PHPT1 (14 kDa phosphohistidine phosphatase), Sus scrofa

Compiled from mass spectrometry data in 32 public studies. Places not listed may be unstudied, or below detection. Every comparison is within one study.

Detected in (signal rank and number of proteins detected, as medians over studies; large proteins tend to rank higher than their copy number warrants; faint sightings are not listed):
  stomach pylorus [rank 280 of 3000 (1 study)]
  pancreas [rank 440 of 6500 (2 studies, 240 to 650)]
  heart left ventricle [rank 320 of 2400 (2 studies, 160 to 470)]
  skeletal muscle [rank 290 of 1900 (2 studies, 240 to 340)]
  ileum [rank 460 of 3300 (1 study)]
  sperm [rank 380 of 1700 (1 study)]
  jejunum [rank 580 of 3500 (1 study)]
  lung [rank 840 of 6100 (1 study)]
  cerebral cortex [rank 740 of 4600 (1 study)]
  cecum [rank 690 of 3500 (1 study)]
  skeletal muscle [rank 320 of 780 (1 study)]
  stomach fundus [rank 600 of 2400 (1 study)]
  duodenum [rank 730 of 3500 (1 study)]
  sperm [rank 540 of 1500 (2 studies, 410 to 670)]
  heart [rank 530 of 1400 (1 study)]
  endometrium [rank 1100 of 5100 (1 study)]
  oocytes [rank 700 of 1700 (1 study)]
  lung [rank 900 of 2800 (2 studies, 530 to 1300)]
  caudate nucleus [rank 1300 of 5100 (1 study)]
  pancreatic ductal organoids [rank 1700 of 8300 (1 study)]
  fermented sausage (Sus scrofa with Lactococcus lactis) [rank 800 of 1900 (1 study)]
  proximal colon [rank 1200 of 3500 (1 study)]
  liver [rank 1300 of 3700 (2 studies, 1200 to 1400)]
  vocal fold [rank 950 of 1600 (1 study)]
  distal colon [rank 1400 of 3200 (1 study)]
  granulosa cells [rank 1500 of 3700 (2 studies, 1400 to 1700)]
  muscle satellite cells [rank 1400 of 2700 (1 study)]
  peripheral blood mononuclear cells [rank 1700 of 2800 (1 study)]
  heart [rank 1600 of 2400 (1 study)]
  anterior pituitary cells [rank 2700 of 6400 (1 study)]
  kidney [rank 2100 of 3300 (1 study)]

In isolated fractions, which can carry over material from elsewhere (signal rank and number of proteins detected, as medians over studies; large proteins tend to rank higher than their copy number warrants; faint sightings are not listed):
  seminal plasma, extracellular vesicles [rank 260 of 1400 (2 studies, 150 to 380)]

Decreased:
  PEDV infection vs uninfected control, in jejunum of 7-day-old piglets: 1.5x (n=7)